== Salmo salar Rho GDP-dissociation inhibitor 1-like isoform X2 (LOC106606967) ==

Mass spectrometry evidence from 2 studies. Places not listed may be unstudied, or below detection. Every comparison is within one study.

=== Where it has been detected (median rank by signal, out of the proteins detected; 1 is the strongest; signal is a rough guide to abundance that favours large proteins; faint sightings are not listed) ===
• skin mucus — no. 94 of 860 (1 study)
• pituitary gland — no. 1400 of 9400 (1 study)
• telencephalon — no. 2100 of 9700 (1 study)
• medulla oblongata — no. 2300 of 9100 (1 study)
• optic tectum — no. 2800 of 9400 (1 study)
• cerebellum — no. 2900 of 9300 (1 study)